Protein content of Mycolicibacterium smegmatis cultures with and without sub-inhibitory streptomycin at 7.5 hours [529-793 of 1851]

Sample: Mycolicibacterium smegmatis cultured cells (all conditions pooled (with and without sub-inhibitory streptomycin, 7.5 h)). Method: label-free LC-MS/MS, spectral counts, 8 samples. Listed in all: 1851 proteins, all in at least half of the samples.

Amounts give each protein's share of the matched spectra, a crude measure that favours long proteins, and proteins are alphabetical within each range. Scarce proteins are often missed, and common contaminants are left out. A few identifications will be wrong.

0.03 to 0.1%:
{"Symbol": "alc", "Protein name": "allantoicase"}
{"Symbol": "argC", "Protein name": "N-acetyl-gamma-glutamyl-phosphate reductase"}
{"Symbol": "argD", "Protein name": "Acetylornithine aminotransferase"}
{"Symbol": "argF", "Protein name": "Ornithine carbamoyltransferase"}
{"Symbol": "argR", "Protein name": "arginine repressor"}
{"Symbol": "aroQ", "Protein name": "3-dehydroquinate dehydratase, type II"}
{"Symbol": "atpF", "Protein name": "ATP synthase subunit b"}
{"Symbol": "chdC", "Protein name": "Coproheme decarboxylase"}
{"Symbol": "clpP", "Protein name": "Clp protease"}
{"Symbol": "clpX", "Protein name": "ATP-dependent Clp protease ATP-binding subunit ClpX"}
{"Symbol": "coaD", "Protein name": "Phosphopantetheine adenylyltransferase"}
{"Symbol": "cynT", "Protein name": "Carbonic anhydrase"}
{"Symbol": "cysH", "Protein name": "Adenosine 5'-phosphosulfate reductase"}
{"Symbol": "cysS", "Protein name": "Cysteine--tRNA ligase"}
{"Symbol": "dapB", "Protein name": "4-hydroxy-tetrahydrodipicolinate reductase"}
{"Symbol": "ddl", "Protein name": "D-alanine--D-alanine ligase"}
{"Symbol": "def", "Protein name": "Peptide deformylase"}
{"Symbol": "derI2", "Protein name": "D-erythrulose-4-phosphate isomerase 2"}
{"Symbol": "dut", "Protein name": "Deoxyuridine 5'-triphosphate nucleotidohydrolase"}
{"Symbol": "dxr", "Protein name": "1-deoxy-D-xylulose 5-phosphate reductoisomerase"}
{"Symbol": "eda", "Protein name": "2-dehydro-3-deoxyphosphogluconate aldolase/4-hydroxy-2-oxoglutarate aldolase"}
{"Symbol": "edd", "Protein name": "phosphogluconate dehydratase"}
{"Symbol": "efp", "Protein name": "Elongation factor P"}
{"Symbol": "galU", "Protein name": "UTP-glucose-1-phosphate uridylyltransferase"}
{"Symbol": "glgE", "Protein name": "Alpha-1,4-glucan:maltose-1-phosphate maltosyltransferase"}
{"Symbol": "glmM", "Protein name": "Phosphoglucosamine mutase"}
{"Symbol": "gpsA", "Protein name": "NAD-dependent glycerol-3-phosphate dehydrogenase"}
{"Symbol": "gyrB", "Protein name": "DNA gyrase subunit B"}
{"Symbol": "hemC", "Protein name": "porphobilinogen deaminase"}
{"Symbol": "hemD", "Protein name": "uroporphyrinogen-III synthase"}
{"Symbol": "hisC", "Protein name": "Histidinol-phosphate aminotransferase"}
{"Symbol": "hisD", "Protein name": "histidinol dehydrogenase"}
{"Symbol": "ilvH", "Protein name": "Acetolactate synthase small subunit"}
{"Symbol": "infB", "Protein name": "translation initiation factor IF-2"}
{"Symbol": "ispH", "Protein name": "4-hydroxy-3-methylbut-2-enyl diphosphate reductase"}
{"Symbol": "lprG", "Protein name": "Lipoarabinomannan carrier protein LprG"}
{"Symbol": "map", "Protein name": "methionine aminopeptidase, type I"}
{"Symbol": "mca", "Protein name": "Mycothiol S-conjugate amidase"}
{"Symbol": "metE", "Protein name": "5-methyltetrahydropteroyltriglutamate-- homocysteine S-methyltransferase"}
{"Symbol": "metG", "Protein name": "methionyl-tRNA synthetase"}
{"Symbol": "metXA", "Protein name": "Homoserine O-acetyltransferase"}
{"Symbol": "mmsA", "Protein name": "methylmalonate-semialdehyde dehydrogenase"}
{"Symbol": "mmsB", "Protein name": "3-hydroxyisobutyrate dehydrogenase"}
{"Symbol": "mshB", "Protein name": "1D-myo-inositol 2-acetamido-2-deoxy-alpha-D-glucopyranoside deacetylase"}
{"Symbol": "MSMEG_0002", "Protein name": "6-phosphogluconate dehydrogenase, decarboxylating"}
{"Symbol": "MSMEG_0077", "Protein name": "ESX-1 secretion-associated protein"}
{"Symbol": "MSMEG_0081", "Protein name": "DNA-binding protein"}
{"Symbol": "MSMEG_0084", "Protein name": "phosphocarrier protein hpr"}
{"Symbol": "MSMEG_0095", "Protein name": "Putative S-adenosyl-L-methionine-dependent methyltransferase MSMEG_0095/MSMEI_0092"}
{"Symbol": "MSMEG_0100", "Protein name": "phosphotyrosine protein phosphatase ptpb"}
{"Symbol": "MSMEG_0146", "Protein name": "mosc domain protein"}
{"Symbol": "MSMEG_0158", "Protein name": "formyl-coenzyme A transferase"}
{"Symbol": "MSMEG_0224", "Protein name": "O-methyltransferase MdmC"}
{"Symbol": "MSMEG_0251", "Protein name": "NYN domain-containing protein"}
{"Symbol": "MSMEG_0301", "Protein name": "Oxidoreductase, FAD-binding"}
{"Symbol": "MSMEG_0317", "Protein name": "conserved hypothetical protein"}
{"Symbol": "MSMEG_0366", "Protein name": "Uncharacterized protein"}
{"Symbol": "MSMEG_0373", "Protein name": "3-ketoacyl-CoA thiolase"}
{"Symbol": "MSMEG_0380", "Protein name": "MmpS4 protein"}
{"Symbol": "MSMEG_0402", "Protein name": "linear gramicidin synthetase subunit D"}
{"Symbol": "MSMEG_0441", "Protein name": "Mycothiol-dependent maleylpyruvate isomerase metal-binding domain-containing protein"}
{"Symbol": "MSMEG_0600", "Protein name": "dehydrogenase"}
{"Symbol": "MSMEG_0636", "Protein name": "SnoaL-like domain-containing protein"}
{"Symbol": "MSMEG_0640", "Protein name": "oligopeptide transport ATP-binding protein OppD"}
{"Symbol": "MSMEG_0645", "Protein name": "putative beta-1,3-glucanase"}
{"Symbol": "MSMEG_0670", "Protein name": "FAD dependent oxidoreductase"}
{"Symbol": "MSMEG_0683", "Protein name": "SnoaL-like domain-containing protein"}
{"Symbol": "MSMEG_0717", "Protein name": "aldose 1-epimerase subfamily protein"}
{"Symbol": "MSMEG_0828", "Protein name": "immunogenic protein MPT63"}
{"Symbol": "MSMEG_0876", "Protein name": "short chain dehydrogenase"}
{"Symbol": "MSMEG_0901", "Protein name": "DUF779 domain-containing protein"}
{"Symbol": "MSMEG_0918", "Protein name": "transcriptional regulator, XRE family protein"}
{"Symbol": "MSMEG_0930", "Protein name": "serine 3-dehydrogenase"}
{"Symbol": "MSMEG_0948", "Protein name": "UPF0336 protein MSMEG_0948"}
{"Symbol": "MSMEG_1010", "Protein name": "Transcriptional regulator, TetR family protein"}
{"Symbol": "MSMEG_1030", "Protein name": "Monooxygenase"}
{"Symbol": "MSMEG_1042", "Protein name": "Intersectin-EH binding protein Ibp1"}
{"Symbol": "MSMEG_1047", "Protein name": "Nudix hydrolase"}
{"Symbol": "MSMEG_1049", "Protein name": "Methyltransferase, UbiE/COQ5 family protein"}
{"Symbol": "MSMEG_1060", "Protein name": "putative Lsr2 protein"}
{"Symbol": "MSMEG_1076", "Protein name": "Acid stress chaperone HdeA"}
{"Symbol": "MSMEG_1090", "Protein name": "Amidase"}
{"Symbol": "MSMEG_1265", "Protein name": "Uncharacterized protein"}
{"Symbol": "MSMEG_1334", "Protein name": "metallo-beta-lactamase family protein"}
{"Symbol": "MSMEG_1383", "Protein name": "endonuclease IV"}
{"Symbol": "MSMEG_1390", "Protein name": "Enoyl-CoA hydratase"}
{"Symbol": "MSMEG_1417", "Protein name": "glyoxalase family protein"}
{"Symbol": "MSMEG_1513", "Protein name": "Luciferase-like domain-containing protein"}
{"Symbol": "MSMEG_1528", "Protein name": "Cutinase"}
{"Symbol": "MSMEG_1544", "Protein name": "PduO protein"}
{"Symbol": "MSMEG_1635", "Protein name": "nitroreductase family protein"}
{"Symbol": "MSMEG_1642", "Protein name": "ABC transporter, ATP-binding protein"}
{"Symbol": "MSMEG_1679", "Protein name": "Peptidase M20 domain-containing protein 2"}
{"Symbol": "MSMEG_1701", "Protein name": "purine nucleotide phosphorylase"}
{"Symbol": "MSMEG_1770", "Protein name": "CsbD-like domain-containing protein"}
{"Symbol": "MSMEG_1782", "Protein name": "Oxidoreductase, short chain dehydrogenase/reductase family protein"}
{"Symbol": "MSMEG_1822", "Protein name": "biotin-[acetyl-CoA-carboxylase] ligase"}
{"Symbol": "MSMEG_1884", "Protein name": "Uncharacterized protein"}
{"Symbol": "MSMEG_1977", "Protein name": "alcohol dehydrogenase"}
{"Symbol": "MSMEG_1996", "Protein name": "N5,N10-methylenetetrahydromethanopterin reductase-related protein"}
{"Symbol": "MSMEG_2010", "Protein name": "stress responsive A/B Barrel Domain superfamily protein"}
{"Symbol": "MSMEG_2033", "Protein name": "Oxidoreductase, zinc-binding dehydrogenase family protein"}
{"Symbol": "MSMEG_2092", "Protein name": "D-aminopeptidase"}
{"Symbol": "MSMEG_2115", "Protein name": "Uncharacterized protein"}
{"Symbol": "MSMEG_2249", "Protein name": "Luciferase-like domain-containing protein"}
{"Symbol": "MSMEG_2261", "Protein name": "DUF1641 domain-containing protein"}
{"Symbol": "MSMEG_2263", "Protein name": ""}
{"Symbol": "MSMEG_2353", "Protein name": "secreted protein"}
{"Symbol": "MSMEG_2382", "Protein name": "5-carboxymethyl-2-hydroxymuconate delta-isomerase"}
{"Symbol": "MSMEG_2394", "Protein name": "putative cystathionine gamma-synthase"}
{"Symbol": "MSMEG_2436", "Protein name": "conserved hypothetical protein"}
{"Symbol": "MSMEG_2497", "Protein name": "amidase family protein"}
{"Symbol": "MSMEG_2511", "Protein name": "siderophore utilization protein"}
{"Symbol": "MSMEG_2516", "Protein name": "putative oxidoreductase"}
{"Symbol": "MSMEG_2700", "Protein name": "DUF3046 domain-containing protein"}
{"Symbol": "MSMEG_2744", "Protein name": "thymidylate synthase"}
{"Symbol": "MSMEG_2752", "Protein name": "sigma factor SigB"}
{"Symbol": "MSMEG_2756", "Protein name": "DUF7455 domain-containing protein"}
{"Symbol": "MSMEG_2760", "Protein name": "polyphosphate glucokinase"}
{"Symbol": "MSMEG_2769", "Protein name": "TrkB protein"}
{"Symbol": "MSMEG_2900", "Protein name": "2-hydroxy-6-oxo-6-phenylhexa-2,4-dienoate hydrolase"}
{"Symbol": "MSMEG_2983", "Protein name": "Secreted protein"}
{"Symbol": "MSMEG_3000", "Protein name": "Metallopeptidase, zinc binding"}
{"Symbol": "MSMEG_3019", "Protein name": "Zinc-ribbon domain-containing protein"}
{"Symbol": "MSMEG_3034", "Protein name": "Metallopeptidase, M24 family protein"}
{"Symbol": "MSMEG_3041", "Protein name": "thiopurine S-methyltransferase (tpmt) superfamily protein"}
{"Symbol": "MSMEG_3240", "Protein name": "DNA-binding response regulator, LuxR family protein"}
{"Symbol": "MSMEG_3261", "Protein name": "Thioesterase-like superfamily protein"}
{"Symbol": "MSMEG_3280", "Protein name": "polyamine-binding lipoprotein"}
{"Symbol": "MSMEG_3308", "Protein name": "universal stress protein family protein, putative"}
{"Symbol": "MSMEG_3309", "Protein name": "tryptophan synthase"}
{"Symbol": "MSMEG_3430", "Protein name": "SAM-dependent methyltransferase"}
{"Symbol": "MSMEG_3434", "Protein name": "peptidyl-prolyl cis-trans isomerase, fkbp-type domain protein"}
{"Symbol": "MSMEG_3465", "Protein name": "acyl-CoA synthase"}
{"Symbol": "MSMEG_3505", "Protein name": "6-aminohexanoate-cyclic-dimer hydrolase"}
{"Symbol": "MSMEG_3560", "Protein name": "VOC domain-containing protein"}
{"Symbol": "MSMEG_3574", "Protein name": "TPR domain protein"}
{"Symbol": "MSMEG_3594", "Protein name": "anthranilate dioxygenase reductase"}
{"Symbol": "MSMEG_3595", "Protein name": "Uncharacterized protein"}
{"Symbol": "MSMEG_3626", "Protein name": ""}
{"Symbol": "MSMEG_3662", "Protein name": "mannose-binding lectin"}
{"Symbol": "MSMEG_3685", "Protein name": "Transmembrane protein"}
{"Symbol": "MSMEG_3741", "Protein name": "transcriptional regulator"}
{"Symbol": "MSMEG_3752", "Protein name": "Uncharacterized protein"}
{"Symbol": "MSMEG_3754", "Protein name": "TPR-repeat-containing protein"}
{"Symbol": "MSMEG_3766", "Protein name": "Uncharacterized protein"}
{"Symbol": "MSMEG_3829", "Protein name": "Esterase"}
{"Symbol": "MSMEG_3962", "Protein name": "lactate 2-monooxygenase"}
{"Symbol": "MSMEG_4112", "Protein name": "cyclohexanecarboxylate-CoA ligase"}
{"Symbol": "MSMEG_4210", "Protein name": "secreted protein"}
{"Symbol": "MSMEG_4240", "Protein name": "polyprenyl synthetase"}
{"Symbol": "MSMEG_4256", "Protein name": "NLP/P60 family protein"}
{"Symbol": "MSMEG_4268", "Protein name": "cytochrome c oxidase subunit 2"}
{"Symbol": "MSMEG_4270", "Protein name": "adenosine kinase"}
{"Symbol": "MSMEG_4296", "Protein name": "Protease"}
{"Symbol": "MSMEG_4299", "Protein name": "enoyl-CoA hydratase/isomerase"}
{"Symbol": "MSMEG_4307", "Protein name": "GTP cyclohydrolase 1 type 2 homolog"}
{"Symbol": "MSMEG_4337", "Protein name": "beta-lactamase"}
{"Symbol": "MSMEG_4342", "Protein name": "metallo-beta-lactamase family protein"}
{"Symbol": "MSMEG_4381", "Protein name": "Amidase"}
{"Symbol": "MSMEG_4401", "Protein name": "phosphonoacetaldehyde hydrolase"}
{"Symbol": "MSMEG_4580", "Protein name": "conserved domain protein"}
{"Symbol": "MSMEG_4589", "Protein name": "rhodanese domain protein/cystathionine beta-lyase"}
{"Symbol": "MSMEG_4631", "Protein name": "DUF937 domain-containing protein"}
{"Symbol": "MSMEG_4632", "Protein name": "saccharopine dehydrogenase"}
{"Symbol": "MSMEG_4633", "Protein name": "peptidase S9, prolyl oligopeptidase"}
{"Symbol": "MSMEG_4686", "Protein name": "putative oxidoreductase YdbC"}
{"Symbol": "MSMEG_4688", "Protein name": "Uncharacterized protein"}
{"Symbol": "MSMEG_4709", "Protein name": "enoyl-CoA hydratase"}
{"Symbol": "MSMEG_4722", "Protein name": "short-chain dehydrogenase"}
{"Symbol": "MSMEG_4755", "Protein name": "peptidase M20"}
{"Symbol": "MSMEG_4908", "Protein name": "endo-type 6-aminohexanoate oligomer hydrolase"}
{"Symbol": "MSMEG_4999", "Protein name": "bacterial extracellular solute-binding protein, family protein 5"}
{"Symbol": "MSMEG_5006", "Protein name": "phosphohistidine phosphatase"}
{"Symbol": "MSMEG_5016", "Protein name": "conserved domain protein"}
{"Symbol": "MSMEG_5058", "Protein name": "ABC transporter, ATP-binding protein SugC"}
{"Symbol": "MSMEG_5061", "Protein name": "Bacterial extracellular solute-binding protein"}
{"Symbol": "MSMEG_5064", "Protein name": "malyl-CoA lyase"}
{"Symbol": "MSMEG_5073", "Protein name": "Putative O-methyltransferase MSMEG_5073/MSMEI_4947"}
{"Symbol": "MSMEG_5130", "Protein name": "Probable monoacyl phosphatidylinositol tetramannoside-binding protein LpqW"}
{"Symbol": "MSMEG_5182", "Protein name": "2-Nitropropane dioxygenase"}
{"Symbol": "MSMEG_5211", "Protein name": "aminotransferase class-III"}
{"Symbol": "MSMEG_5355", "Protein name": "Uncharacterized protein"}
{"Symbol": "MSMEG_5401", "Protein name": "Polyketide cyclase / dehydrase and lipid transport"}
{"Symbol": "MSMEG_5404", "Protein name": "propionate--CoA ligase"}
{"Symbol": "MSMEG_5414", "Protein name": "septum formation initiator subfamily protein, putative"}
{"Symbol": "MSMEG_5442", "Protein name": "glutamate dehydrogenase"}
{"Symbol": "MSMEG_5485", "Protein name": "molybdopterin biosynthesis protein"}
{"Symbol": "MSMEG_5520", "Protein name": "Luciferase-like domain-containing protein"}
{"Symbol": "MSMEG_5536", "Protein name": "Intracellular chorismate mutase"}
{"Symbol": "MSMEG_5635", "Protein name": "Kanamycin biosynthetic protein"}
{"Symbol": "MSMEG_5691", "Protein name": "DUF3027 domain-containing protein"}
{"Symbol": "MSMEG_5696", "Protein name": "'Cold-shock' DNA-binding domain protein"}
{"Symbol": "MSMEG_5704", "Protein name": "Uncharacterized protein"}
{"Symbol": "MSMEG_5717", "Protein name": "pyridoxamine 5'-phosphate oxidase family protein"}
{"Symbol": "MSMEG_5725", "Protein name": "PLP-dependent aminotransferases"}
{"Symbol": "MSMEG_5792", "Protein name": "Peroxynitrite isomerase 2"}
{"Symbol": "MSMEG_5828", "Protein name": "aspartyl aminopeptidase"}
{"Symbol": "MSMEG_5834", "Protein name": "metallo-beta-lactamase superfamily protein"}
{"Symbol": "MSMEG_5871", "Protein name": "HIT family protein"}
{"Symbol": "MSMEG_5873", "Protein name": "Uncharacterized protein"}
{"Symbol": "MSMEG_5943", "Protein name": "putative peroxisomal multifunctional enzyme type 2"}
{"Symbol": "MSMEG_5989", "Protein name": "PPE family protein"}
{"Symbol": "MSMEG_5999", "Protein name": "short chain dehydrogenase"}
{"Symbol": "MSMEG_6081", "Protein name": "Uncharacterized protein"}
{"Symbol": "MSMEG_6086", "Protein name": "antibiotic biosynthesis monooxygenase domain protein"}
{"Symbol": "MSMEG_6105", "Protein name": "cell division protein"}
{"Symbol": "MSMEG_6129", "Protein name": "Histidine kinase/HSP90-like ATPase domain-containing protein"}
{"Symbol": "MSMEG_6191", "Protein name": "translation initiation inhibitor"}
{"Symbol": "MSMEG_6213", "Protein name": "Manganese containing catalase"}
{"Symbol": "MSMEG_6257", "Protein name": "asparate kinase, monofunctional class"}
{"Symbol": "MSMEG_6285", "Protein name": "DNA polymerase III gamma/tau subunit"}
{"Symbol": "MSMEG_6289", "Protein name": "Trypsin"}
{"Symbol": "MSMEG_6292", "Protein name": "transcription elongation factor GreA"}
{"Symbol": "MSMEG_6305", "Protein name": "Uncharacterized protein"}
{"Symbol": "MSMEG_6329", "Protein name": "Glycolipid-binding family protein"}
{"Symbol": "MSMEG_6407", "Protein name": "Cof-like hydrolase"}
{"Symbol": "MSMEG_6414", "Protein name": "Septum formation-related domain-containing protein"}
{"Symbol": "MSMEG_6434", "Protein name": "Uncharacterized protein"}
{"Symbol": "MSMEG_6458", "Protein name": "glutamate synthase, small subunit"}
{"Symbol": "MSMEG_6520", "Protein name": "orotate phosphoribosyltransferase"}
{"Symbol": "MSMEG_6524", "Protein name": "ABC Polyamine/Opine/Phosphonate transporter, periplasmic ligand binding protein"}
{"Symbol": "MSMEG_6585", "Protein name": "acyl-CoA dehydrogenase"}
{"Symbol": "MSMEG_6595", "Protein name": "secreted protein"}
{"Symbol": "MSMEG_6602", "Protein name": "oxidoreductase"}
{"Symbol": "MSMEG_6630", "Protein name": "Uncharacterized protein MSMEG_6630"}
{"Symbol": "MSMEG_6733", "Protein name": "Hydrolase, carbon-nitrogen family protein"}
{"Symbol": "MSMEG_6740", "Protein name": "1-aminocyclopropane-1-carboxylate deaminase"}
{"Symbol": "MSMEG_6754", "Protein name": "MaoC like domain protein"}
{"Symbol": "MSMEG_6822", "Protein name": "beta-lactamase"}
{"Symbol": "MSMEG_6907", "Protein name": "MmcI protein"}
{"Symbol": "nadE", "Protein name": "glutamine-dependent NAD+ synthetase"}
{"Symbol": "nagB", "Protein name": "Glucosamine-6-phosphate deaminase"}
{"Symbol": "nusB", "Protein name": "Transcription antitermination protein NusB"}
{"Symbol": "panC", "Protein name": "Pantothenate synthetase"}
{"Symbol": "pdxH", "Protein name": "Pyridoxine/pyridoxamine 5'-phosphate oxidase"}
{"Symbol": "ppk", "Protein name": "polyphosphate kinase"}
{"Symbol": "pta", "Protein name": "phosphate acetyltransferase"}
{"Symbol": "purE", "Protein name": "phosphoribosylaminoimidazole carboxylase, catalytic subunit"}
{"Symbol": "purT", "Protein name": "phosphoribosylglycinamide formyltransferase 2"}
{"Symbol": "pyrG", "Protein name": "CTP synthase"}
{"Symbol": "rbfA", "Protein name": "Ribosome-binding factor A"}
{"Symbol": "rimM", "Protein name": "Ribosome maturation factor RimM"}
{"Symbol": "rluB", "Protein name": "ribosomal large subunit pseudouridine synthase B"}
{"Symbol": "rmlB", "Protein name": "dTDP-glucose 4,6-dehydratase"}
{"Symbol": "rnc", "Protein name": "Ribonuclease 3"}
{"Symbol": "rplN", "Protein name": "Large ribosomal subunit protein uL14"}
{"Symbol": "rplP", "Protein name": "Large ribosomal subunit protein uL16"}
{"Symbol": "rplW", "Protein name": "Large ribosomal subunit protein uL23"}
{"Symbol": "rpsC", "Protein name": "Small ribosomal subunit protein uS3"}
{"Symbol": "rpsR2", "Protein name": "Small ribosomal subunit protein bS18B"}
{"Symbol": "rpsT", "Protein name": "Small ribosomal subunit protein bS20"}
{"Symbol": "rraA", "Protein name": "Putative 4-hydroxy-4-methyl-2-oxoglutarate aldolase"}
{"Symbol": "secA2", "Protein name": "Protein translocase subunit SecA 2"}
{"Symbol": "serS", "Protein name": "Serine--tRNA ligase"}
{"Symbol": "sppA", "Protein name": "signal peptide peptidase SppA, 67K type"}
{"Symbol": "thpD", "Protein name": "ectoine hydroxylase"}
{"Symbol": "trmB", "Protein name": "tRNA (guanine-N(7)-)-methyltransferase"}
{"Symbol": "trpA", "Protein name": "tryptophan synthase, alpha subunit"}
{"Symbol": "tyrS", "Protein name": "tyrosyl-tRNA synthetase"}
{"Symbol": "ung", "Protein name": "Uracil-DNA glycosylase"}
{"Symbol": "ureA", "Protein name": "Urease subunit gamma"}
{"Symbol": "valS", "Protein name": "valyl-tRNA synthetase"}
{"Symbol": "whiA", "Protein name": "Probable cell division protein WhiA"}
{"Symbol": "xylA", "Protein name": "xylose isomerase"}